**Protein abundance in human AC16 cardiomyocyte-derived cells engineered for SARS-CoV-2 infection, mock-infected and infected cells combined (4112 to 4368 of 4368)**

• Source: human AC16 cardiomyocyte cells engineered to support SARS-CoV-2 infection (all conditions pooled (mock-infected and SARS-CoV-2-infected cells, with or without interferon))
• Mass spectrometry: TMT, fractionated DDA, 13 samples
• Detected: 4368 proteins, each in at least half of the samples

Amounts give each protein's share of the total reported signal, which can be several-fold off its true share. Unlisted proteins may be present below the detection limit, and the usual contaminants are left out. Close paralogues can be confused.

| Rank | Gene | Accession | Name | Amount (ppm) | Found in |
| --- | --- | --- | --- | --- | --- |
| 4112 | ITPRID2 | P28290 | Protein ITPRID2 | 5.6 | 13/13 |
| 4113 | TFPI2 | P48307 | Tissue factor pathway inhibitor 2 | 5.6 | 13/13 |
| 4114 | SMPD4 | Q9NXE4 | Sphingomyelin phosphodiesterase 4 | 5.6 | 13/13 |
| 4115 | RASA4/RASA4B | O43374 | Ras GTPase-activating protein 4 | 5.6 | 13/13 |
| 4116 | SLFN5 | Q08AF3 | Schlafen family member 5 | 5.6 | 13/13 |
| 4117 | ZNF362 | Q5T0B9 | Zinc finger protein 362 | 5.6 | 13/13 |
| 4118 | PYCARD | Q9ULZ3 | Apoptosis-associated speck-like protein containing a CARD | 5.6 | 13/13 |
| 4119 | PLEKHA2 | Q9HB19 | Pleckstrin homology domain-containing family A member 2 | 5.6 | 13/13 |
| 4120 | ACAA1 | P09110 | 3-ketoacyl-CoA thiolase, peroxisomal | 5.6 | 13/13 |
| 4121 | TRIT1 | Q9H3H1 | tRNA dimethylallyltransferase | 5.6 | 13/13 |
| 4122 | GALNT1 | Q10472 | Polypeptide N-acetylgalactosaminyltransferase 1 | 5.5 | 13/13 |
| 4123 | CDK5RAP2 | Q96SN8 | CDK5 regulatory subunit-associated protein 2 | 5.5 | 13/13 |
| 4124 | CDK9 | P50750 | Cyclin-dependent kinase 9 | 5.5 | 13/13 |
| 4125 | SEMA7A | O75326 | Semaphorin-7A | 5.5 | 13/13 |
| 4126 | USP48 | Q86UV5 | Ubiquitin carboxyl-terminal hydrolase 48 | 5.4 | 13/13 |
| 4127 | SLU7 | O95391 | Pre-mRNA-splicing factor SLU7 | 5.4 | 13/13 |
| 4128 | TRIM65 | Q6PJ69 | E3 ubiquitin-protein ligase TRIM65 | 5.4 | 13/13 |
| 4129 | ZFYVE1 | Q9HBF4 | Zinc finger FYVE domain-containing protein 1 | 5.4 | 13/13 |
| 4130 | NUDT16L1 | Q9BRJ7 | Tudor-interacting repair regulator protein | 5.3 | 13/13 |
| 4131 | NMD3 | Q96D46 | 60S ribosomal export protein NMD3 | 5.3 | 13/13 |
| 4132 | ATP6AP2 | O75787 | Renin receptor | 5.3 | 13/13 |
| 4133 | KMT2A | Q03164 | Histone-lysine N-methyltransferase 2A | 5.3 | 13/13 |
| 4134 | LNPEP | Q9UIQ6 | Leucyl-cystinyl aminopeptidase | 5.3 | 13/13 |
| 4135 | TASOR | Q9UK61 | Protein TASOR | 5.3 | 13/13 |
| 4136 | HTRA2 | O43464 | Serine protease HTRA2, mitochondrial | 5.3 | 13/13 |
| 4137 | ZFP36L1 | Q07352 | mRNA decay activator protein ZFP36L1 | 5.2 | 13/13 |
| 4138 | RALGPS2 | Q86X27 | Ras-specific guanine nucleotide-releasing factor RalGPS2 | 5.2 | 13/13 |
| 4139 | DDX49 | Q9Y6V7 | Probable ATP-dependent RNA helicase DDX49 | 5.2 | 13/13 |
| 4140 | GNB4 | Q9HAV0 | Guanine nucleotide-binding protein subunit beta-4 | 5.2 | 13/13 |
| 4141 | ZNF250 | P15622 | Zinc finger protein 250 | 5.2 | 13/13 |
| 4142 | KYAT3 | Q6YP21 | Kynurenine--oxoglutarate transaminase 3 | 5.2 | 13/13 |
| 4143 | C8orf33 | Q9H7E9 | UPF0488 protein C8orf33 | 5.1 | 13/13 |
| 4144 | MCEE | Q96PE7 | Methylmalonyl-CoA epimerase, mitochondrial | 5.1 | 13/13 |
| 4145 | COQ3 | Q9NZJ6 | Ubiquinone biosynthesis O-methyltransferase, mitochondrial | 5.1 | 13/13 |
| 4146 | ITGA7 | Q13683 | Integrin alpha-7 | 5.1 | 13/13 |
| 4147 | LSS | P48449 | Lanosterol synthase | 5.1 | 13/13 |
| 4148 | CCNT1 | O60563 | Cyclin-T1 | 5 | 13/13 |
| 4149 | GSTM2 | P28161 | Glutathione S-transferase Mu 2 | 5 | 13/13 |
| 4150 | PIK3R4 | Q99570 | Phosphoinositide 3-kinase regulatory subunit 4 | 5 | 13/13 |
| 4151 | SETX | Q7Z333 | Probable helicase senataxin | 5 | 13/13 |
| 4152 | ITGA2 | P17301 | Integrin alpha-2 | 5 | 13/13 |
| 4153 | PALS1 | Q8N3R9 | Protein PALS1 | 4.9 | 13/13 |
| 4154 | LRBA | P50851 | Lipopolysaccharide-responsive and beige-like anchor protein | 4.9 | 13/13 |
| 4155 | BAZ2A | Q9UIF9 | Bromodomain adjacent to zinc finger domain protein 2A | 4.9 | 13/13 |
| 4156 | LPCAT1 | Q8NF37 | Lysophosphatidylcholine acyltransferase 1 | 4.9 | 13/13 |
| 4157 | VPS53 | Q5VIR6 | Vacuolar protein sorting-associated protein 53 homolog | 4.9 | 13/13 |
| 4158 | RNF5 | Q99942 | E3 ubiquitin-protein ligase RNF5 | 4.9 | 13/13 |
| 4159 | ITM2C | Q9NQX7 | Integral membrane protein 2C | 4.9 | 13/13 |
| 4160 | NDE1 | Q9NXR1 | Nuclear distribution protein nudE homolog 1 | 4.9 | 13/13 |
| 4161 | NSMCE3 | Q96MG7 | Non-structural maintenance of chromosomes element 3 homolog | 4.9 | 13/13 |
| 4162 | PPP2R5E | Q16537 | Serine/threonine-protein phosphatase 2A 56 kDa regulatory subunit epsilon isoform | 4.8 | 13/13 |
| 4163 | HECTD3 | Q5T447 | E3 ubiquitin-protein ligase HECTD3 | 4.8 | 13/13 |
| 4164 | COMMD5 | Q9GZQ3 | COMM domain-containing protein 5 | 4.8 | 13/13 |
| 4165 | TRIM24 | O15164 | Transcription intermediary factor 1-alpha | 4.8 | 13/13 |
| 4166 | HTT | P42858 | Huntingtin | 4.8 | 13/13 |
| 4167 | BLOC1S3 | Q6QNY0 | Biogenesis of lysosome-related organelles complex 1 subunit 3 | 4.7 | 13/13 |
| 4168 | SIPA1L3 | O60292 | Signal-induced proliferation-associated 1-like protein 3 | 4.7 | 13/13 |
| 4169 | GNB1L | Q9BYB4 | Guanine nucleotide-binding protein subunit beta-like protein 1 | 4.7 | 13/13 |
| 4170 | TBC1D2B | Q9UPU7 | TBC1 domain family member 2B | 4.7 | 13/13 |
| 4171 | CHD8 | Q9HCK8 | Chromodomain-helicase-DNA-binding protein 8 | 4.7 | 13/13 |
| 4172 | MEX3D/MEX3A/MEX3B/… | Q86XN8 | RNA-binding protein MEX3D | 4.7 | 13/13 |
| 4173 | TMEM237 | Q96Q45 | Transmembrane protein 237 | 4.7 | 13/13 |
| 4174 | UPF2 | Q9HAU5 | Regulator of nonsense transcripts 2 | 4.7 | 13/13 |
| 4175 | TRIM3 | O75382 | Tripartite motif-containing protein 3 | 4.7 | 13/13 |
| 4176 | YPEL5 | P62699 | Protein yippee-like 5 | 4.6 | 13/13 |
| 4177 | LIN54 | Q6MZP7 | Protein lin-54 homolog | 4.6 | 13/13 |
| 4178 | GSDME | O60443 | Gasdermin-E | 4.6 | 13/13 |
| 4179 | MSL1 | Q68DK7 | Male-specific lethal 1 homolog | 4.6 | 13/13 |
| 4180 | GOLPH3L | Q9H4A5 | Golgi phosphoprotein 3-like | 4.5 | 13/13 |
| 4181 | GPR107 | Q5VW38 | Protein GPR107 | 4.5 | 13/13 |
| 4182 | DERL1 | Q9BUN8 | Derlin-1 | 4.5 | 13/13 |
| 4183 | SPIRE1 | Q08AE8 | Protein spire homolog 1 | 4.5 | 13/13 |
| 4184 | CASP6 | P55212 | Caspase-6 | 4.5 | 13/13 |
| 4185 | MPDU1 | O75352 | Mannose-P-dolichol utilization defect 1 protein | 4.5 | 13/13 |
| 4186 | CASK | Q5JS79 | Peripheral plasma membrane protein CASK | 4.5 | 13/13 |
| 4187 | TTK | P33981 | Dual specificity protein kinase TTK | 4.4 | 13/13 |
| 4188 | ATAT1 | Q5SQI0 | Alpha-tubulin N-acetyltransferase 1 | 4.4 | 13/13 |
| 4189 | PHF14 | O94880 | PHD finger protein 14 | 4.4 | 13/13 |
| 4190 | MIB2 | Q96AX9 | E3 ubiquitin-protein ligase MIB2 | 4.4 | 13/13 |
| 4191 | HDAC4 | P56524 | Histone deacetylase 4 | 4.4 | 13/13 |
| 4192 | HEXA | P06865 | Beta-hexosaminidase subunit alpha | 4.3 | 13/13 |
| 4193 | MTMR1 | Q13613 | Phosphatidylinositol-3-phosphate phosphatase MTMR1 | 4.2 | 13/13 |
| 4194 | FRMD6 | Q96NE9 | FERM domain-containing protein 6 | 4.2 | 13/13 |
| 4195 | NKTR | P30414 | NK-tumor recognition protein | 4.2 | 13/13 |
| 4196 | CDYL/CDY1/CDY2A | Q9Y232 | Chromodomain Y-like protein | 4.2 | 13/13 |
| 4197 | FAP | Q12884 | Prolyl endopeptidase FAP | 4.2 | 13/13 |
| 4198 | PRKAG1 | P54619 | 5'-AMP-activated protein kinase subunit gamma-1 | 4.2 | 13/13 |
| 4199 | NSUN4 | Q96CB9 | 5-cytosine rRNA methyltransferase NSUN4 | 4.2 | 13/13 |
| 4200 | TMCO1 | Q9UM00 | Calcium load-activated calcium channel | 4.2 | 13/13 |
| 4201 | BRAT1 | Q6PJG6 | Integrator complex assembly factor BRAT1 | 4.1 | 13/13 |
| 4202 | BCAP29 | Q9UHQ4 | B-cell receptor-associated protein 29 | 4.1 | 13/13 |
| 4203 | POLE4 | Q9NR33 | DNA polymerase epsilon subunit 4 | 4.1 | 13/13 |
| 4204 | FBXW11 | Q9UKB1 | F-box/WD repeat-containing protein 11 | 4.1 | 13/13 |
| 4205 | PPM1B | O75688 | Protein phosphatase 1B | 4.1 | 13/13 |
| 4206 | SEC11A | P67812 | Signal peptidase complex catalytic subunit SEC11A | 4.1 | 13/13 |
| 4207 | METTL16 | Q86W50 | RNA N(6)-adenosine-methyltransferase METTL16 | 4.1 | 13/13 |
| 4208 | CXorf38 | Q8TB03 | Uncharacterized protein CXorf38 | 4.1 | 13/13 |
| 4209 | POLR2I | P36954 | DNA-directed RNA polymerase II subunit RPB9 | 4.1 | 13/13 |
| 4210 | OSGEPL1 | Q9H4B0 | tRNA N6-adenosine threonylcarbamoyltransferase, mitochondrial | 4.1 | 13/13 |
| 4211 | CRYZL1 | O95825 | Quinone oxidoreductase-like protein 1 | 4.1 | 13/13 |
| 4212 | USP19 | O94966 | Ubiquitin carboxyl-terminal hydrolase 19 | 4.1 | 13/13 |
| 4213 | NDUFB7 | P17568 | NADH dehydrogenase [ubiquinone] 1 beta subcomplex subunit 7 | 4.1 | 13/13 |
| 4214 | DNAH17 | Q9UFH2 | Dynein axonemal heavy chain 17 | 4 | 13/13 |
| 4215 | P3H2 | Q8IVL5 | Prolyl 3-hydroxylase 2 | 4 | 13/13 |
| 4216 | ARHGAP11A | Q6P4F7 | Rho GTPase-activating protein 11A | 4 | 13/13 |
| 4217 | TNS1 | Q9HBL0 | Tensin-1 | 4 | 13/13 |
| 4218 | TUT1 | Q9H6E5 | Speckle targeted PIP5K1A-regulated poly(A) polymerase | 3.9 | 13/13 |
| 4219 | SNX21 | Q969T3 | Sorting nexin-21 | 3.9 | 13/13 |
| 4220 | EHMT2 | Q96KQ7 | Histone-lysine N-methyltransferase EHMT2 | 3.9 | 13/13 |
| 4221 | FOSL2 | P15408 | Fos-related antigen 2 | 3.9 | 13/13 |
| 4222 | GTF3C5 | Q9Y5Q8 | General transcription factor 3C polypeptide 5 | 3.9 | 13/13 |
| 4223 | UBE2Q1 | Q7Z7E8 | Ubiquitin-conjugating enzyme E2 Q1 | 3.8 | 13/13 |
| 4224 | SLMAP | Q14BN4 | Sarcolemmal membrane-associated protein | 3.8 | 13/13 |
| 4225 | CLN6 | Q9NWW5 | Ceroid-lipofuscinosis neuronal protein 6 | 3.8 | 13/13 |
| 4226 | NCDN | Q9UBB6 | Neurochondrin | 3.8 | 13/13 |
| 4227 | ATXN7L3 | Q14CW9 | Ataxin-7-like protein 3 | 3.8 | 13/13 |
| 4228 | USP6NL | Q92738 | USP6 N-terminal-like protein | 3.8 | 13/13 |
| 4229 | TRIM11 | Q96F44 | E3 ubiquitin-protein ligase TRIM11 | 3.7 | 13/13 |
| 4230 | RHPN2P1/RHPN2 | A8MT19 | Putative rhophilin-2-like protein RHPN2P1 | 3.7 | 13/13 |
| 4231 | PM20D2 | Q8IYS1 | Xaa-Arg dipeptidase | 3.6 | 13/13 |
| 4232 | FYCO1 | Q9BQS8 | FYVE and coiled-coil domain-containing protein 1 | 3.6 | 13/13 |
| 4233 | RPUSD2 | Q8IZ73 | Pseudouridylate synthase RPUSD2 | 3.5 | 13/13 |
| 4234 | VCAN | P13611 | Versican core protein | 3.5 | 13/13 |
| 4235 | ZFP36L2 | P47974 | mRNA decay activator protein ZFP36L2 | 3.5 | 13/13 |
| 4236 | MICAL1 | Q8TDZ2 | [F-actin]-monooxygenase MICAL1 | 3.5 | 13/13 |
| 4237 | CRNKL1 | Q9BZJ0 | Crooked neck-like protein 1 | 3.5 | 13/13 |
| 4238 | ATP6V0A1 | Q93050 | V-type proton ATPase 116 kDa subunit a 1 | 3.4 | 13/13 |
| 4239 | TOP3A | Q13472 | DNA topoisomerase 3-alpha | 3.4 | 13/13 |
| 4240 | TTC5 | Q8N0Z6 | Tetratricopeptide repeat protein 5 | 3.4 | 13/13 |
| 4241 | ITGA6 | P23229 | Integrin alpha-6 | 3.4 | 13/13 |
| 4242 | TCF20 | Q9UGU0 | Transcription factor 20 | 3.4 | 13/13 |
| 4243 | INPPL1 | O15357 | Phosphatidylinositol 3,4,5-trisphosphate 5-phosphatase 2 | 3.3 | 13/13 |
| 4244 | ZBTB21 | Q9ULJ3 | Zinc finger and BTB domain-containing protein 21 | 3.3 | 13/13 |
| 4245 | ZNF800 | Q2TB10 | Zinc finger protein 800 | 3.3 | 13/13 |
| 4246 | LRRC58 | Q96CX6 | Leucine-rich repeat-containing protein 58 | 3.3 | 13/13 |
| 4247 | NFX1 | Q12986 | Transcriptional repressor NF-X1 | 3.2 | 13/13 |
| 4248 | FRG1 | Q14331 | Protein FRG1 | 3.2 | 13/13 |
| 4249 | PHLDA1 | Q8WV24 | Pleckstrin homology-like domain family A member 1 | 3.2 | 13/13 |
| 4250 | SAMD4B | Q5PRF9 | Protein Smaug homolog 2 | 3.2 | 13/13 |
| 4251 | VTI1A | Q96AJ9 | Vesicle transport through interaction with t-SNAREs homolog 1A | 3.2 | 13/13 |
| 4252 | MIPEP | Q99797 | Mitochondrial intermediate peptidase | 3.2 | 13/13 |
| 4253 | RALBP1 | Q15311 | RalA-binding protein 1 | 3.2 | 13/13 |
| 4254 | PRKCD | Q05655 | Protein kinase C delta type | 3.2 | 13/13 |
| 4255 | B4GALT1 | P15291 | Beta-1,4-galactosyltransferase 1 | 3.2 | 13/13 |
| 4256 | ZNF20/ZNF564 | P17024 | Zinc finger protein 20 | 3.1 | 13/13 |
| 4257 | POLRMT | O00411 | DNA-directed RNA polymerase, mitochondrial | 3 | 13/13 |
| 4258 | STK3 | Q13188 | Serine/threonine-protein kinase 3 | 3 | 13/13 |
| 4259 | CCNK | O75909 | Cyclin-K | 3 | 13/13 |
| 4260 | AFG1L | Q8WV93 | AFG1-like ATPase | 2.9 | 13/13 |
| 4261 | GEMIN4 | P57678 | Gem-associated protein 4 | 2.9 | 13/13 |
| 4262 | SMG9 | Q9H0W8 | Nonsense-mediated mRNA decay factor SMG9 | 2.9 | 13/13 |
| 4263 | VPS41 | P49754 | Vacuolar protein sorting-associated protein 41 homolog | 2.9 | 13/13 |
| 4264 | MPLKIP | Q8TAP9 | M-phase-specific PLK1-interacting protein | 2.9 | 13/13 |
| 4265 | ZNF646 | O15015 | Zinc finger protein 646 | 2.9 | 13/13 |
| 4266 | AAAS | Q9NRG9 | Aladin | 2.9 | 13/13 |
| 4267 | NCBP2AS2 | Q69YL0 | Protein NCBP2AS2 | 2.9 | 13/13 |
| 4268 | TAB2 | Q9NYJ8 | TGF-beta-activated kinase 1 and MAP3K7-binding protein 2 | 2.9 | 13/13 |
| 4269 | YTHDC2 | Q9H6S0 | 3'-5' RNA helicase YTHDC2 | 2.8 | 13/13 |
| 4270 | KAT7 | O95251 | Histone acetyltransferase KAT7 | 2.8 | 13/13 |
| 4271 | NUP160 | Q12769 | Nuclear pore complex protein Nup160 | 2.8 | 13/13 |
| 4272 | ARL1 | P40616 | ADP-ribosylation factor-like protein 1 | 2.8 | 13/13 |
| 4273 | POGLUT2 | Q6UW63 | Protein O-glucosyltransferase 2 | 2.8 | 13/13 |
| 4274 | FARS2 | O95363 | Phenylalanine--tRNA ligase, mitochondrial | 2.8 | 13/13 |
| 4275 | PPWD1 | Q96BP3 | Peptidylprolyl isomerase domain and WD repeat-containing protein 1 | 2.8 | 13/13 |
| 4276 | AP1S1 | P61966 | AP-1 complex subunit sigma-1A | 2.8 | 13/13 |
| 4277 | RANBP6 | O60518 | Ran-binding protein 6 | 2.8 | 13/13 |
| 4278 | CCDC180 | Q9P1Z9 | Coiled-coil domain-containing protein 180 | 2.7 | 13/13 |
| 4279 | MED24 | O75448 | Mediator of RNA polymerase II transcription subunit 24 | 2.7 | 13/13 |
| 4280 | SEC61G | P60059 | Protein transport protein Sec61 subunit gamma | 2.7 | 13/13 |
| 4281 | PTPN9 | P43378 | Tyrosine-protein phosphatase non-receptor type 9 | 2.7 | 13/13 |
| 4282 | R3HCC1 | Q9Y3T6 | R3H and coiled-coil domain-containing protein 1 | 2.6 | 13/13 |
| 4283 | STAG1 | Q8WVM7 | Cohesin subunit SA-1 | 2.6 | 13/13 |
| 4284 | CEP250 | Q9BV73 | Centrosome-associated protein CEP250 | 2.6 | 13/13 |
| 4285 | APTX | Q7Z2E3 | Aprataxin | 2.6 | 13/13 |
| 4286 | DSCC1 | Q9BVC3 | Sister chromatid cohesion protein DCC1 | 2.6 | 13/13 |
| 4287 | RIOK1 | Q9BRS2 | Serine/threonine-protein kinase RIO1 | 2.6 | 13/13 |
| 4288 | CHID1 | Q9BWS9 | Chitinase domain-containing protein 1 | 2.6 | 13/13 |
| 4289 | EEF1A2 | Q05639 | Elongation factor 1-alpha 2 | 2.5 | 13/13 |
| 4290 | ALKBH6 | Q3KRA9 | Probable RNA/DNA demethylase ALKBH6 | 2.5 | 13/13 |
| 4291 | TGFB2 | P61812 | Transforming growth factor beta-2 proprotein | 2.5 | 13/13 |
| 4292 | HABP4 | Q5JVS0 | Intracellular hyaluronan-binding protein 4 | 2.5 | 13/13 |
| 4293 | RNASEH2C | Q8TDP1 | Ribonuclease H2 subunit C | 2.5 | 13/13 |
| 4294 | SEL1L | Q9UBV2 | Protein sel-1 homolog 1 | 2.5 | 13/13 |
| 4295 | NOM1 | Q5C9Z4 | Nucleolar MIF4G domain-containing protein 1 | 2.4 | 13/13 |
| 4296 | RBMX2 | Q9Y388 | RNA-binding motif protein, X-linked 2 | 2.4 | 13/13 |
| 4297 | UBE4A | Q14139 | Ubiquitin conjugation factor E4 A | 2.4 | 13/13 |
| 4298 | MBNL2 | Q5VZF2 | Muscleblind-like protein 2 | 2.4 | 13/13 |
| 4299 | ACACA | Q13085 | Acetyl-CoA carboxylase 1 | 2.4 | 13/13 |
| 4300 | NOTCH1 | P46531 | Neurogenic locus notch homolog protein 1 | 2.4 | 13/13 |
| 4301 | TRMT61B | Q9BVS5 | tRNA (adenine(58)-N(1))-methyltransferase, mitochondrial | 2.3 | 13/13 |
| 4302 | ZEB2 | O60315 | Zinc finger E-box-binding homeobox 2 | 2.3 | 13/13 |
| 4303 | TRAPPC1 | Q9Y5R8 | Trafficking protein particle complex subunit 1 | 2.3 | 13/13 |
| 4304 | MRPL55 | Q7Z7F7 | Large ribosomal subunit protein mL55 | 2.3 | 13/13 |
| 4305 | TPST1 | O60507 | Protein-tyrosine sulfotransferase 1 | 2.3 | 13/13 |
| 4306 | HSF1 | Q00613 | Heat shock factor protein 1 | 2.3 | 13/13 |
| 4307 | RBM7 | Q9Y580 | RNA-binding protein 7 | 2.3 | 13/13 |
| 4308 | PPP4C | P60510 | Serine/threonine-protein phosphatase 4 catalytic subunit | 2.3 | 13/13 |
| 4309 | OTUD4 | Q01804 | OTU domain-containing protein 4 | 2.3 | 13/13 |
| 4310 | LOXL3 | P58215 | Lysyl oxidase homolog 3 | 2.2 | 13/13 |
| 4311 | C1orf122 | Q6ZSJ8 | Uncharacterized protein C1orf122 | 2.1 | 13/13 |
| 4312 | PCIF1 | Q9H4Z3 | mRNA (2'-O-methyladenosine-N(6)-)-methyltransferase | 2.1 | 13/13 |
| 4313 | CSTF2T | Q9H0L4 | Cleavage stimulation factor subunit 2 tau variant | 2.1 | 13/13 |
| 4314 | PRR12 | Q9ULL5 | Proline-rich protein 12 | 2.1 | 13/13 |
| 4315 | PFKFB3 | Q16875 | 6-phosphofructo-2-kinase/fructose-2,6-bisphosphatase 3 | 2.1 | 13/13 |
| 4316 | GOLM1 | Q8NBJ4 | Golgi membrane protein 1 | 2.1 | 13/13 |
| 4317 | ARL6 | Q9H0F7 | ADP-ribosylation factor-like protein 6 | 2 | 13/13 |
| 4318 | PARP10 | Q53GL7 | Protein mono-ADP-ribosyltransferase PARP10 | 2 | 13/13 |
| 4319 | MRPS33 | Q9Y291 | Small ribosomal subunit protein mS33 | 2 | 13/13 |
| 4320 | BARGIN | Q6ZT62 | Bargin | 1.9 | 13/13 |
| 4321 | SCARB2 | Q14108 | Lysosome membrane protein 2 | 1.9 | 13/13 |
| 4322 | TANC1 | Q9C0D5 | Protein TANC1 | 1.9 | 13/13 |
| 4323 | APBB1IP | Q7Z5R6 | Amyloid beta A4 precursor protein-binding family B member 1-interacting protein | 1.9 | 13/13 |
| 4324 | NCAPH2 | Q6IBW4 | Condensin-2 complex subunit H2 | 1.9 | 13/13 |
| 4325 | TIMM8B | Q9Y5J9 | Mitochondrial import inner membrane translocase subunit Tim8 B | 1.8 | 13/13 |
| 4326 | ADAM17 | P78536 | Disintegrin and metalloproteinase domain-containing protein 17 | 1.8 | 13/13 |
| 4327 | MYCBP2 | O75592 | E3 ubiquitin-protein ligase MYCBP2 | 1.8 | 13/13 |
| 4328 | MPHOSPH8 | Q99549 | M-phase phosphoprotein 8 | 1.8 | 13/13 |
| 4329 | TTC39C | Q8N584 | Tetratricopeptide repeat protein 39C | 1.7 | 13/13 |
| 4330 | NRP2 | O60462 | Neuropilin-2 | 1.7 | 13/13 |
| 4331 | VPS36 | Q86VN1 | Vacuolar protein-sorting-associated protein 36 | 1.7 | 13/13 |
| 4332 | PPIL2 | Q13356 | RING-type E3 ubiquitin-protein ligase PPIL2 | 1.6 | 13/13 |
| 4333 | UBE2J1 | Q9Y385 | Ubiquitin-conjugating enzyme E2 J1 | 1.6 | 13/13 |
| 4334 | USF1/USF2 | P22415 | Upstream stimulatory factor 1 | 1.6 | 13/13 |
| 4335 | ELL2 | O00472 | RNA polymerase II elongation factor ELL2 | 1.5 | 13/13 |
| 4336 | BCR | P11274 | Breakpoint cluster region protein | 1.5 | 13/13 |
| 4337 | DCUN1D3 | Q8IWE4 | DCN1-like protein 3 | 1.5 | 13/13 |
| 4338 | INPP1 | P49441 | Inositol polyphosphate 1-phosphatase | 1.4 | 13/13 |
| 4339 | DDX59 | Q5T1V6 | Probable ATP-dependent RNA helicase DDX59 | 1.4 | 13/13 |
| 4340 | YAF2 | Q8IY57 | YY1-associated factor 2 | 1.4 | 13/13 |
| 4341 | PPP1R12C | Q9BZL4 | Protein phosphatase 1 regulatory subunit 12C | 1.4 | 13/13 |
| 4342 | GPHN | Q9NQX3 | Gephyrin | 1.2 | 13/13 |
| 4343 | ZFAND2B | Q8WV99 | AN1-type zinc finger protein 2B | 1.2 | 13/13 |
| 4344 | OSBPL6 | Q9BZF3 | Oxysterol-binding protein-related protein 6 | 1.2 | 13/13 |
| 4345 | ZMYND8 | Q9ULU4 | MYND-type zinc finger-containing chromatin reader ZMYND8 | 1.2 | 13/13 |
| 4346 | CHTF8 | P0CG13 | Chromosome transmission fidelity protein 8 homolog | 1.1 | 13/13 |
| 4347 | BLM | P54132 | RecQ-like DNA helicase BLM | 0.99 | 13/13 |
| 4348 | TSR3 | Q9UJK0 | 18S rRNA aminocarboxypropyltransferase | 0.98 | 13/13 |
| 4349 | PNISR | Q8TF01 | Arginine/serine-rich protein PNISR | 0.94 | 13/13 |
| 4350 | PRUNE2 | Q8WUY3 | Protein prune homolog 2 | 0.92 | 13/13 |
| 4351 | FOSB | P53539 | Protein FosB | 0.86 | 13/13 |
| 4352 | FAM117B | Q6P1L5 | Protein FAM117B | 0.83 | 13/13 |
| 4353 | TMX2 | Q9Y320 | Thioredoxin-related transmembrane protein 2 | 0.61 | 13/13 |
| 4354 | IRAK1 | P51617 | Interleukin-1 receptor-associated kinase 1 | 0.6 | 13/13 |
| 4355 | SBF1 | O95248 | Myotubularin-related protein 5 | 0.58 | 13/13 |
| 4356 | COG2 | Q14746 | Conserved oligomeric Golgi complex subunit 2 | 0.58 | 13/13 |
| 4357 | YEATS2 | Q9ULM3 | YEATS domain-containing protein 2 | 0.56 | 13/13 |
| 4358 | MAP4K3 | Q8IVH8 | Mitogen-activated protein kinase kinase kinase kinase 3 | 0.45 | 13/13 |
| 4359 | MTR | Q99707 | Methionine synthase | 0.45 | 13/13 |
| 4360 | TAF2 | Q6P1X5 | Transcription initiation factor TFIID subunit 2 | 0.44 | 13/13 |
| 4361 | PNPLA6 | Q8IY17 | Patatin-like phospholipase domain-containing protein 6 | 0.42 | 13/13 |
| 4362 | WDR75 | Q8IWA0 | WD repeat-containing protein 75 | 0.41 | 13/13 |
| 4363 | LARP6 | Q9BRS8 | La-related protein 6 | 0.3 | 13/13 |
| 4364 | NT5C3A | Q9H0P0 | Cytosolic 5'-nucleotidase 3A | 0.3 | 13/13 |
| 4365 | SP140L | Q9H930 | Nuclear body protein SP140-like protein | 0.29 | 13/13 |
| 4366 | DMXL2/DMXL1 | Q8TDJ6 | DmX-like protein 2 | 0.28 | 13/13 |
| 4367 | SMARCAL1 | Q9NZC9 | SWI/SNF-related matrix-associated actin-dependent regulator of chromatin subfamily A-like protein 1 | 0.19 | 13/13 |
| 4368 | PI4KA | P42356 | Phosphatidylinositol 4-kinase alpha | 0.034 | 11/13 |